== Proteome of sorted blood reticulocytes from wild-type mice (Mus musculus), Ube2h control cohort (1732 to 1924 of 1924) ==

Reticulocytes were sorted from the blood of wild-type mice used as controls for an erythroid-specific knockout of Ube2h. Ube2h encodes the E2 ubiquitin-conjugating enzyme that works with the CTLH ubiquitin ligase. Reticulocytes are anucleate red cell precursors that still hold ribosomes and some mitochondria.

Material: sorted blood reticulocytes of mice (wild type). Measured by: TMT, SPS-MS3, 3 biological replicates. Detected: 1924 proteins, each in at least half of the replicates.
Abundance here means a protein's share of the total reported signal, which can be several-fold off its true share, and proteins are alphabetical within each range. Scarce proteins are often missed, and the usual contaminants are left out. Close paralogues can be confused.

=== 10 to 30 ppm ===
Symbol	Accession	Protein name
1700037H04Rik	F8WIU1	RIKEN cDNA 1700037H04 gene
Abcb4	P21440	Phosphatidylcholine translocator ABCB4
Abhd16a	Q9Z1Q2	Phosphatidylserine lipase ABHD16A
Abraxas2	Z4YJY0	BRISC complex subunit Abraxas 2
Acin1	Q9JIX8	Apoptotic chromatin condensation inducer in the nucleus
Acot2	Q9QYR9	Acyl-coenzyme A thioesterase 2, mitochondrial
Acy1	A0A0R4J050	N-acyl-L-amino-acid amidohydrolase
Adcy6	F8VQ52	Adenylate cyclase type 6
Ankhd1	E9PUR0	Ankyrin repeat and KH domain-containing 1
Ap3s1	Q9DCR2	AP-3 complex subunit sigma-1
Ap4m1	Q9JKC7	AP-4 complex subunit mu-1
Arih2	Q9Z1K6	E3 ubiquitin-protein ligase ARIH2
Arpc5l	Q9D898	Actin-related protein 2/3 complex subunit 5-like protein
Atp1b3	P97370	Sodium/potassium-transporting ATPase subunit beta-3
Bola2	Q8BGS2	BolA-like protein 2
Capg	Q99LB4	Macrophage-capping protein
Cc2d1b	Q8BRN9	Coiled-coil and C2 domain-containing protein 1B
Cep76	Q0VEJ0	Centrosomal protein of 76 kDa
Clasp1	A0A087WQ31	CLIP-associating protein 1
Coasy	Q9DBL7	Bifunctional coenzyme A synthase
Csnk2a2	O54833	Casein kinase II subunit alpha'
Daglb	Q91WC9	Diacylglycerol lipase-beta
Dars2	Q8BIP0	Aspartate--tRNA ligase, mitochondrial
Dbi	Q4VWZ5	Acyl-CoA-binding protein
Dctn2	Q99KJ8	Dynactin subunit 2
Ddx5	Q8BTS0	DEAD box protein 5
Dohh	Q99LN9	Deoxyhypusine hydroxylase
Eef2k	O08796	Eukaryotic elongation factor 2 kinase
Eefsec	Q9JHW4	Selenocysteine-specific elongation factor
Eif4g2	Q62448	Eukaryotic translation initiation factor 4 gamma 2
Fabp4	P04117	Fatty acid-binding protein, adipocyte
Gale	Q8R059	UDP-glucose 4-epimerase
Get4	Q9D1H7	Golgi to ER traffic protein 4 homolog
Gfm1	Q8K0D5	Elongation factor G, mitochondrial
Gins3	Q9CY94	DNA replication complex GINS protein PSF3
Gmppb	Q8BTZ7	Mannose-1-phosphate guanylyltransferase catalytic subunit beta
Golga7	Q91W53	Golgin subfamily A member 7
Gsta4	P24472	Glutathione S-transferase A4
Gstt1	Q64471	Glutathione S-transferase theta-1
Hace1	Q3U0D9	E3 ubiquitin-protein ligase HACE1
Hat1	Q8BY71	Histone acetyltransferase type B catalytic subunit
Haus6	Q6NV99	HAUS augmin-like complex, subunit 6
Helz2	A2AS03	Helicase with zinc finger domain 2
Hnrnpl	G5E924	Heterogeneous nuclear ribonucleoprotein L
Hsd17b4	P51660	Peroxisomal multifunctional enzyme type 2
Kgd4	Q9CQX8	Alpha-ketoglutarate dehydrogenase component 4
Lnpk	Q7TQ95	Endoplasmic reticulum junction formation protein lunapark
Lpin2	E9PWN0	Phosphatidate phosphatase
Lrpprc	Q6PB66	Leucine-rich PPR motif-containing protein, mitochondrial
Lsm8	Q6ZWM4	U6 snRNA-associated Sm-like protein LSm8
Map2k4	P47809	Dual specificity mitogen-activated protein kinase kinase 4
Mark2	Q05512	Serine/threonine-protein kinase MARK2
Mark3	A0A1Y7VNZ6	Non-specific serine/threonine protein kinase
Mcm3	P25206	DNA replication licensing factor MCM3
Msra	Q9D6Y7	Mitochondrial peptide methionine sulfoxide reductase
Msto1	Q2YDW2	Protein misato homolog 1
Mtnd4	P03911	NADH-ubiquinone oxidoreductase chain 4
Ncbp2	Q9CQ49	Nuclear cap-binding protein subunit 2
Nck1	Q99M51	SH2/SH3 adapter protein Nck1
Ndufa9	Q9DC69	NADH dehydrogenase [ubiquinone] 1 alpha subcomplex subunit 9, mitochondrial
Nedd8	P29595	Ubiquitin-like protein NEDD8
Nek9	Q8K1R7	Serine/threonine-protein kinase Nek9
Nit1	Q8VDK1	Deaminated glutathione amidase
Nrf1	Q99K73	Nrf1 protein
Nt5dc1	Q8C5P5	5'-nucleotidase domain-containing protein 1
Nudt19	P11930	Acyl-coenzyme A diphosphatase NUDT19
Opa1	P58281	Dynamin-like GTPase OPA1, mitochondrial
Osgep	A0A0R4J1Y3	Probable tRNA N6-adenosine threonylcarbamoyltransferase
Otud6b	A0A0A0MQF5	Ubiquitinyl hydrolase 1
Otulin	Q3UCV8	Ubiquitin thioesterase otulin
Pank2	Q7M753	Pantothenate kinase 2, mitochondrial
Parp10	Q8CIE4	Protein mono-ADP-ribosyltransferase PARP10
Pcna	P17918	Proliferating cell nuclear antigen
Pdxp	P60487	Chronophin
Pik3r4	Q8VD65	Phosphoinositide 3-kinase regulatory subunit 4
Pip5k1a	P70182	Phosphatidylinositol 4-phosphate 5-kinase type-1 alpha
Plek2	Q9WV52	Pleckstrin-2
Pnpt1	Q8K1R3	Polyribonucleotide nucleotidyltransferase 1, mitochondrial
Poc1a	Q8JZX3	POC1 centriolar protein homolog A
Ppih	A2BGI8	Peptidyl-prolyl cis-trans isomerase
Ppp1r2	Q9DCL8	Protein phosphatase inhibitor 2
Ppp3cb	P48453	Serine/threonine-protein phosphatase 2B catalytic subunit beta isoform
Ppp4c	P97470	Serine/threonine-protein phosphatase 4 catalytic subunit
Ppp4r1	E9QPR5	Serine/threonine-protein phosphatase 4 regulatory subunit 1
Prex1	Q69ZK0	Phosphatidylinositol 3,4,5-trisphosphate-dependent Rac exchanger 1 protein
Prune1	Q8BIW1	Exopolyphosphatase PRUNE1
Ptpn1	P35821	Tyrosine-protein phosphatase non-receptor type 1
Ptpn23	Q6PB44	Tyrosine-protein phosphatase non-receptor type 23
Ptrh2	Q8R2Y8	Peptidyl-tRNA hydrolase 2, mitochondrial
Pts	Q9R1Z7	6-pyruvoyl tetrahydrobiopterin synthase
Q8C3W1	Q8C3W1	Uncharacterized protein C1orf198 homolog
Rab3gap2	E9QKE4	Rab3 GTPase-activating protein non-catalytic subunit
Rab6a	P35279	Ras-related protein Rab-6A
Rabgap1l	A6H6A9	Rab GTPase-activating protein 1-like
Rabl6	Q5U3K5	Rab-like protein 6
Rbm8a	Q9CWZ3	RNA-binding protein 8A
Retreg2	Q6NS82	Reticulophagy regulator 2
Rgs10	Q9CQE5	Regulator of G-protein signaling 10
Ripk3	Q9QZL0	Receptor-interacting serine/threonine-protein kinase 3
Rnmt	Q9D0L8	mRNA cap guanine-N(7) methyltransferase
Rpap3	Q9D706	RNA polymerase II-associated protein 3
Scyl2	Q8CFE4	SCY1-like protein 2
Septin3	A0A571BE69	Neuronal-specific septin-3
Serpina3k	A0A0R4J0I1	Serine protease inhibitor A3K
Serpinb6b	O08804	NK13
Sf3b3	Q921M3	Splicing factor 3B subunit 3
Shc3	A0A5F8MPM1	SHC-transforming protein 3
Smg5	Q6ZPY2	Nonsense-mediated mRNA decay factor SMG5
Snrpd3	P62320	Small nuclear ribonucleoprotein Sm D3
Stk3	Q9JI10	Serine/threonine-protein kinase 3
Strn	O55106	Striatin
Stxbp2	Q64324	Syntaxin-binding protein 2
Stxbp5	Q8K400	Syntaxin-binding protein 5
Susd2	Q9DBX3	Sushi domain-containing protein 2
Swap70	Q6A028	Switch-associated protein 70
Tk1	P04184	Thymidine kinase, cytosolic
Tkfc	Q8VC30	Triokinase/FMN cyclase
Top2a	Q01320	DNA topoisomerase 2-alpha
Top3b	Q9Z321	DNA topoisomerase 3-beta-1
Tor1aip2	Q8BYU6	Torsin-1A-interacting protein 2
Trappc12	Q8K2L8	Trafficking protein particle complex subunit 12
Trappc2l	Q9JME7	Trafficking protein particle complex subunit 2-like protein
Trnt1	Q8K1J6	CCA tRNA nucleotidyltransferase 1, mitochondrial
Tsg101	Q61187	Tumor susceptibility gene 101 protein
Ttc38	A3KMP2	Tetratricopeptide repeat protein 38
U2af2	P26369	Splicing factor U2AF 65 kDa subunit
Uba3	Q8C878	NEDD8-activating enzyme E1 catalytic subunit
Ubqln4	Q99NB8	Ubiquilin-4
Ubr1	O70481	E3 ubiquitin-protein ligase UBR1
Usp32	F8VPZ3	Ubiquitin carboxyl-terminal hydrolase 32
Vim	P20152	Vimentin
Wdr81	K4DI77	WD repeat-containing protein 81
Znf598	Q80YR4	E3 ubiquitin-protein ligase ZNF598
Znrd2	P56873	Protein ZNRD2

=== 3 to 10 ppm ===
Symbol	Accession	Protein name
Acsl4	Q9QUJ7	Long-chain-fatty-acid--CoA ligase 4
Acss1	Q99NB1	Acetyl-coenzyme A synthetase 2-like, mitochondrial
Anapc1	P53995	Anaphase-promoting complex subunit 1
Apool	Q78IK4	MICOS complex subunit Mic27
Arf2	Q8BSL7	ADP-ribosylation factor 2
Arhgap17	Q3UIA2	Rho GTPase-activating protein 17
Arl1	P61211	ADP-ribosylation factor-like protein 1
Atg2b	Q80XK6	Autophagy-related protein 2 homolog B
Bcas3	B1AR74	Breast carcinoma-amplified sequence 3 homolog
Bicd2	Q921C5	Protein bicaudal D homolog 2
Bid	P70444	BH3-interacting domain death agonist
Bloc1s1	O55102	Biogenesis of lysosome-related organelles complex 1 subunit 1
Calu	Q6XLQ8	Calumenin
Cnot10	Q8BH15	CCR4-NOT transcription complex subunit 10
Ctbp1	O88712	C-terminal-binding protein 1
Dennd10	Q9D8N2	DENN domain-containing protein 10
Dnajb11	Q99KV1	DnaJ homolog subfamily B member 11
Gins2	Q9D600	DNA replication complex GINS protein PSF2
Glmn	Q8BZM1	Glomulin
Gmpr	Q9DCZ1	GMP reductase 1
Gna13	P27601	Guanine nucleotide-binding protein subunit alpha-13
Hadh	Q61425	Hydroxyacyl-coenzyme A dehydrogenase, mitochondrial
Idh1	O88844	Isocitrate dehydrogenase [NADP] cytoplasmic
Lmna	P48678	Prelamin-A/C
Men1	A0A0R4J1I3	Menin
Mocs3	A2BDX3	Adenylyltransferase and sulfurtransferase MOCS3
Ncbp1	Q3UYV9	Nuclear cap-binding protein subunit 1
Pak1	O88643	Serine/threonine-protein kinase PAK 1
Pan2	Q8BGF7	PAN2-PAN3 deadenylation complex catalytic subunit Pan2
Pank4	Q80YV4	4'-phosphopantetheine phosphatase
Pde6d	O55057	Retinal rod rhodopsin-sensitive cGMP 3',5'-cyclic phosphodiesterase subunit delta
Pgam5	Q8BX10	Serine/threonine-protein phosphatase PGAM5, mitochondrial
Pgm3	Q9CYR6	Phosphoacetylglucosamine mutase
Ppif	Q99KR7	Peptidyl-prolyl cis-trans isomerase F, mitochondrial
Ppme1	Q8BVQ5	Protein phosphatase methylesterase 1
Rpap1	Q80TE0	RNA polymerase II-associated protein 1
Rps27a	P62983	Ubiquitin-ribosomal protein eS31 fusion protein
Rwdd4	Q9CPR1	RWD domain-containing protein 4
Sbf1	Q6ZPE2	Myotubularin-related protein 5
Scp2	P32020	Sterol carrier protein 2
Set	Q9EQU5	Protein SET
Shq1	Q7TMX5	Protein SHQ1 homolog
Srprb	P47758	Signal recognition particle receptor subunit beta
Ssrp1	Q08943	FACT complex subunit SSRP1
Tamm41	Q3TUH1	Phosphatidate cytidylyltransferase, mitochondrial
Tbk1	Q9WUN2	Serine/threonine-protein kinase TBK1
Tmed7	D3YZZ5	Transmembrane p24-trafficking protein 7
Tmed9	Q99KF1	Transmembrane emp24 domain-containing protein 9
Tnrc6b	Q8BKI2	Trinucleotide repeat-containing gene 6B protein
Trappc4	Q9ES56	Trafficking protein particle complex subunit 4
Trappc9	Q3U0M1	Trafficking protein particle complex subunit 9
Txndc17	Q9CQM5	Thioredoxin domain-containing protein 17
Ubxn7	G5E8R8	UBX domain-containing protein 7
Unc119b	Q8C4B4	Protein unc-119 homolog B
Vamp7	P70280	Vesicle-associated membrane protein 7
Vps13d	B1ART2	Vacuolar protein sorting 13D
Xaf1	Q5NBU8	XIAP-associated factor 1
Zw10	O54692	Centromere/kinetochore protein zw10 homolog

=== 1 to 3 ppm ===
Gene	Accession	Description
Tns1	E9Q0S6	Tensin-1